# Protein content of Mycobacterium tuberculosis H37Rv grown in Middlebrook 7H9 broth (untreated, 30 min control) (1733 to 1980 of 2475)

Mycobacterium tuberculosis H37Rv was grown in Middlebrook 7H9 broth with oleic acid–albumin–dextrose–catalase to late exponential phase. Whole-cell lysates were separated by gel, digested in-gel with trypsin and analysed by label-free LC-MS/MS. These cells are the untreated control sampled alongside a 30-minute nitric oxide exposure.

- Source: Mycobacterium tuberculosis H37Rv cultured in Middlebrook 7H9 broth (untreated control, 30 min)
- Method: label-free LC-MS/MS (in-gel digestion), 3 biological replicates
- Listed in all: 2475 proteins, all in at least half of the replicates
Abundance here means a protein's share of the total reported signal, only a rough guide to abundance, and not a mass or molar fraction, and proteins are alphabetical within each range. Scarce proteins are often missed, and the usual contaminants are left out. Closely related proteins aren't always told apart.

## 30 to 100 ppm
- Probable aldehyde dehydrogenase NAD dependent AldA (Aldehyde dehydrogenase (aldA)
- Amino-acid acetyltransferase (argA)
- Shikimate kinase (aroK)
- Alanine aminotransferase (aspC)
- Biotin--[acetyl-CoA-carboxylase] ligase (birA)
- CRISPR-associated endoribonuclease Cas6 (cas6)
- Cobyric acid synthase (cobQ)
- Copper-exporting P-type ATPase (ctpA)
- Putative cytochrome P450 137 (cyp137)
- Sulfate adenylyltransferase subunit 2 (cysD)
- Serine acetyltransferase (cysE)
- uroporphyrinogen-III C-methyltransferase (cysG)
- DNA ADP-ribosyl transferase (darT)
- GTPase Der (der)
- Probable periplasmic dipeptide-binding lipoprotein DppA (dppA)
- ESX conserved component EccC2. ESX-2 type VII secretion system protein. Possible membrane protein (eccC2)
- ESX-2 secretion system protein eccD2 (eccD2)
- Possible enoyl-CoA hydratase EchA4 (Enoyl hydrase) (Unsaturated acyl-CoA hydratase) (Crotonase) (echA4)
- Histidine N-alpha-methyltransferase (egtD)
- Epoxide hydrolase B (ephB)
- Possible epoxide hydrolase EphE (Epoxide hydratase) (Arene-oxide hydratase) (ephE)
- Uncharacterized oxidoreductase Rv1350 (fabG2)
- Possible fatty-acid-CoA ligase FadD16 (Fatty-acid-CoA synthetase) (Fatty-acid-CoA synthase) (fadD16)
- 3-[(3aS,4S,7aS)-7a-methyl-1,5-dioxo-octahydro-1H-inden-4-yl]propanoyl:CoA ligase (fadD3)
- Acyl-CoA dehydrogenase FadE12 (fadE12)
- Acyl-CoA dehydrogenase FadE27 (fadE27)
- Probable acyl-CoA dehydrogenase FadE31 (fadE31)
- Probable acyl-CoA dehydrogenase FadE9 (fadE9)
- DNA translocase FtsK (ftsK)
- Glycogen operon protein GlgX homolog (glgX)
- 6-phosphogluconate dehydrogenase, decarboxylating (gnd1)
- Probable helicase HelY (helY)
- Acyl-CoA dehydrogenase IpdE1 (ipdE1)
- Probable esterase LipO (lipO)
- Probable esterase/lipase LipP (lipP)
- Possible esterase LipW (lipW)
- Putative lipoprotein LppC (lppC)
- Probable conserved lipoprotein LppR (lppR)
- Probable monoacyl phosphatidylinositol tetramannoside-binding protein LpqW (lpqW)
- L,D-transpeptidase 5 (lprQ)
- Mycobacterial cidal antitoxin MbcA (mbcA)
- Mce-family protein Mce4A (mce4A)
- Siderophore export accessory protein MmpS4 (mmpS4)
- Siderophore export accessory protein MmpS5 (mmpS5)
- UDP-N-acetylenolpyruvoylglucosamine reductase (murB)
- Probable methylmalonyl-CoA mutase large subunit (mutB)
- L-aspartate oxidase (nadB)
- Probable nicotinate-nucleotide adenylyltransferase (nadD)
- Sensor histidine kinase NarS (narS)
- Ribonucleoside-diphosphate reductase subunit beta nrdF1 (nrdF1)
- NADH-quinone oxidoreductase subunit A (nuoA)
- Probable 5-oxoprolinase OplA (5-oxo-L-prolinase) (Pyroglutamase) (5-OPASE) (oplA)
- Pyridoxal 5'-phosphate synthase subunit PdxT (pdxT)
- GDP-mannose-dependent alpha-(1-6)-phosphatidylinositol monomannoside mannosyltransferase (pimB)
- Serine/threonine-protein kinase PknJ (pknJ)
- Serine/threonine-protein kinase PknK (pknK)
- PPE family immunomodulator PPE68 (PPE68)
- Glutamate 5-kinase (proB)
- Purine nucleoside phosphorylase (punA)
- N5-carboxyaminoimidazole ribonucleotide mutase (purE)
- DNA replication and repair protein RecF (recF)
- Zinc metalloprotease Rip1 (rip1)
- Peptidoglycan endopeptidase RipA (ripA)
- Large ribosomal subunit protein bL36 (rpmJ)
- Anti-sigma factor RshA (rshA)
- Transmembrane protein (Rv0029)
- Uncharacterized protein Rv0034 (Rv0034)
- Uncharacterized HTH-type transcriptional regulator Rv0043c (Rv0043c)
- Conserved protein (Rv0047c)
- Probable oxidoreductase (Rv0082)
- Conserved protein (Rv0201c)
- Conserved protein (Rv0310c)
- Possible conserved membrane protein (Rv0314c)
- HTH-type transcriptional regulator Rv0324 (Rv0324)
- Possible transcriptional regulatory protein (Rv0348)
- Conserved protein (Rv0455c)
- Uncharacterized GMC-type oxidoreductase Rv0492c (Rv0492c)
- Uncharacterized protein Rv0508 (Rv0508)
- Possible conserved membrane protein (Rv0531)
- Conserved protein (Rv0552)
- Putative S-adenosyl-L-methionine-dependent methyltransferase Rv0830 (Rv0830)
- Uncharacterized protein Rv0877 (Rv0877)
- HTH-type transcriptional regulator Rv0880 (Rv0880)
- Uncharacterized protein Rv0885 (Rv0885)
- Uncharacterized protein Rv0898c (Rv0898c)
- Uncharacterized protein Rv0953c (Rv0953c)
- Possible magnesium chelatase (Rv0958)
- Conserved protein (Rv1084)
- HTH-type transcriptional regulator Rv1152 (Rv1152)
- Probable proline dehydrogenase (Rv1188)
- Uncharacterized protein Rv1289 (Rv1289)
- Putative methyltransferase Rv1407 (Rv1407)
- SnoaL-like domain-containing protein (Rv1439c)
- Probable macrolide-transport ATP-binding protein ABC transporter (Rv1473)
- Uncharacterized protein Rv1486c (Rv1486c)
- Probable transcriptional regulator (Rv1534)
- Uncharacterized protein (Rv1535)
- Probable PhiRv1 phage protein (Rv1580c)
- Probable membrane protein (Rv1615)
- DUF402 domain-containing protein (Rv1632c)
- Putative 3-methyladenine DNA glycosylase (Rv1688)
- ADP-ribose pyrophosphatase (Rv1700)
- Uncharacterized protein (Rv1742)
- UPF0749 protein Rv1823 (Rv1823)
- Putative esterase Rv1847 (Rv1847)
- Probable CoA-transferase Rv1866 (Rv1866)
- Secreted chorismate mutase (Rv1885c)
- DUF2071 domain-containing protein (Rv1927)
- Uncharacterized protein Rv2008c (Rv2008c)
- Universal stress protein Rv2026c (Rv2026c)
- Uncharacterized protein Rv2082 (Rv2082)
- Pyridoxal phosphate homeostasis protein (Rv2148c)
- Protein Rv2184c (Rv2184c)
- Histidinol-phosphate aminotransferase Rv2231c (Rv2231c)
- Protein Rv2250A (Rv2250A)
- Helix-turn-helix domain-containing protein (Rv2516c)
- Putative arylamide transporter (Rv2571c)
- Conserved protein (Rv2616)
- Uncharacterized protein Rv2633c (Rv2633c)
- Probable conserved integral membrane alanine and valine and leucine rich protein (Rv2690c)
- Probable conserved alanine rich transmembrane protein (Rv2698)
- Conserved alanine rich protein (Rv2728c)
- Probable short-chain type dehydrogenase/reductase (Rv2857c)
- Possible oxidoreductase (Rv2893)
- Protein Rv3035 (Rv3035)
- Probable transcriptional regulatory protein (Probably TetR/AcrR-family) (Rv3173c)
- Conserved protein (Rv3207c)
- Uncharacterized protein (Rv3243c)
- Exonuclease (Rv3259)
- Nucleoside triphosphate pyrophosphatase (Rv3282)
- Uncharacterized SufE-like protein Rv3284 (Rv3284)
- Possible exported protein (Rv3483c)
- Uncharacterized tRNA/rRNA methyltransferase Rv3579c (Rv3579c)
- N-acetylmuramoyl-L-alanine amidase Rv3717 (Rv3717)
- Probable conserved transmembrane protein alanine and leucine rich (Rv3779)
- RNA polymerase sigma factor SigB (sigB)
- ECF RNA polymerase sigma factor SigL (sigL)
- Sphingomyelinase (spmT)
- Hydroxymethylpyrimidine/phosphomethylpyrimidine kinase (thiD)
- tRNA(Ile)-lysidine synthase (tilS)
- tRNA pseudouridine synthase A (truA)
- tRNA pseudouridine synthase B (truB)
- ATP-dependent DNA helicase UvrD2 (uvrD2)
- Putative antitoxin VapB29 (vapB29)
- Ribonuclease VapC35 (vapC35)
- Ribonuclease VapC38 (vapC38)
- Ribonuclease VapC46 (vapC46)
- Tyrosine recombinase XerD (xerD)
- Exodeoxyribonuclease 7 large subunit (xseA)

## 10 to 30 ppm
- Probable acetyl-/propionyl-coenzyme A carboxylase alpha chain (Alpha subunit) AccA2: biotin carboxylase + biotin carboxyl carrier protein (BCCP) (accA2)
- Probable biotin-dependent acyl-coenzyme A carboxylase beta2 subunit (accD2)
- Putative isocitrate lyase subunit A (aceAa)
- Acetate kinase (ackA)
- Galactan 5-O-arabinofuranosyltransferase (aftA)
- Arginine repressor (argR)
- Probable shikimate 5-dehydrogenase AroE (5-dehydroshikimate reductase) (aroE)
- Conserved protein (atsH)
- Dethiobiotin synthetase BioD (bioD)
- Cadmium-induced protein CadI (cadI)
- NAD-dependent protein deacylase (cobB)
- Probable cation-transporting ATPase G (ctpG)
- D-alanyl-D-alanine carboxypeptidase DacB2 (dacB2)
- Thymidine phosphorylase (deoA)
- D-aminoacyl-tRNA deacylase (dtd)
- Probable enoyl-CoA hydratase EchA12 (echA12)
- ESX-1 secretion-associated protein EspJ (espJ)
- ESAT-6-like protein EsxG (esxG)
- Probable fatty-acid-AMP ligase FadD24 (Fatty-acid-AMP synthetase) (Fatty-acid-AMP synthase) (fadD24)
- Probable fatty-acid-CoA ligase FadD34 (Fatty-acid-CoA synthetase) (Fatty-acid-CoA synthase) (fadD34)
- Acyl-CoA dehydrogenase FadE28 (fadE28)
- Acyl-CoA dehydrogenase FadE34 (fadE34)
- Transcriptional regulator FurA (furA)
- 3-ketosteroid-9-alpha-monooxygenase, ferredoxin reductase component (hmp)
- Heat shock protein Hsp (Heat-stress-induced ribosome-binding protein A) (hsp)
- (2E,6E)-farnesyl diphosphate synthase (idsA2)
- IscS-like cysteine desulfurase (iscS)
- 4-diphosphocytidyl-2-C-methyl-D-erythritol kinase (ispE)
- Ribosomal RNA small subunit methyltransferase A (ksgA)
- Carboxylic ester hydrolase (lipT)
- Probable conserved lipoprotein LpqO (lpqO)
- Putative lipoprotein LpqT (lpqT)
- Lysine N-acyltransferase MbtK (mbtK)
- Mce-family protein Mce4D (mce4D)
- tRNA-2-methylthio-N(6)-dimethylallyladenosine synthase (miaB)
- Non-homologous end joining protein Ku (mku)
- Endolytic murein transglycosylase (mltG)
- Multicopper oxidase MmcO (mmcO)
- Siderophore exporter MmpL4 (mmpL4)
- Siderophore exporter MmpL5 (mmpL5)
- Putative 8-oxo-dGTP diphosphatase 2 (mutT2)
- Putative 8-oxo-dGTP diphosphatase 3 (mutT3)
- Putative mutator protein MutT4 (mutT4)
- Mycosin-1 (mycP1)
- Probable O-methyltransferase Omt (omt)
- Oligopeptide transport system permease protein OppB (oppB)
- Polyketide synthase-like Pks10 (pks10)
- PPE family protein PPE32 (PPE32)
- Transporter PPE51 (PPE51)
- 4'-phosphopantetheinyl transferase PptT (pptT)
- Exopolyphosphatase 2 (ppx2)
- 2-methylcitrate synthase (prpC)
- Formyltetrahydrofolate deformylase (purU)
- Anti-sigma-F factor antagonist RsfB (rsfB)
- Ribosomal RNA small subunit methyltransferase I (rsmI)
- Uncharacterized HTH-type transcriptional regulator Rv0023 (Rv0023)
- Conserved protein (Rv0274)
- Conserved protein (Rv0293c)
- Uncharacterized protein (Rv0311)
- Possible transcriptional regulatory protein (Possibly TetR/AcrR-family) (Rv0328)
- Uncharacterized HTH-type transcriptional regulator Rv0472c (Rv0472c)
- Conserved protein (Rv0530A)
- DUF2332 domain-containing protein (Rv0690c)
- Protein Rv0740 (Rv0740)
- Possible conserved transmembrane protein (Rv0779c)
- Acetyl- and succinyl-CoA transferase Rv0802c (Rv0802c)
- Bacterial SCP orthologue domain-containing protein (Rv0807)
- STAS domain-containing protein (Rv0941c)
- Uncharacterized ABC transporter ATP-binding protein Rv0986 (Rv0986)
- Nucleotidyl transferase AbiEii/AbiGii toxin family protein (Rv1045)
- DUF1697 domain-containing protein (Rv1154c)
- Probable conserved integral membrane protein (Rv1216c)
- Conserved protein (Rv1322A)
- Probable export or membrane protein (Rv1382)
- Conserved protein (Rv1455)
- Transferase (Rv1505c)
- Probable PhiRv1 integrase (Rv1586c)
- HTH tetR-type domain-containing protein (Rv1685c)
- Possible penicillin-binding protein (Rv1730c)
- Uncharacterized protein Rv1841c (Rv1841c)
- Probable sugar-binding lipoprotein (Rv2041c)
- DUF503 domain-containing protein (Rv2117)
- HTH-type transcriptional regulator Rv2324 (Rv2324)
- Nitroreductase domain-containing protein (Rv2337c)
- DegV domain-containing protein Rv2417c (Rv2417c)
- Uncharacterized protein (Rv2474c)
- Putative pre-16S rRNA nuclease (Rv2554c)
- Peroxynitrite isomerase 1 (Rv2717c)
- Uncharacterized protein Rv2915c (Rv2915c)
- Possible transcriptional regulatory protein (Probably TetR-family) (Rv3160c)
- Protein Rv3254 (Rv3254)
- TIGR03089 family protein (Rv3268)
- Type B diterpene cyclase (Rv3377c)
- Secreted protein (Rv3572)
- Possible phosphotransferase (Rv3817)
- Putative oxidoreductase SadH (sadH)
- Sensor-like histidine kinase SenX3 (senX3)
- SsrA-binding protein (smpB)
- Putative ribonuclease VapC45 (vapC45)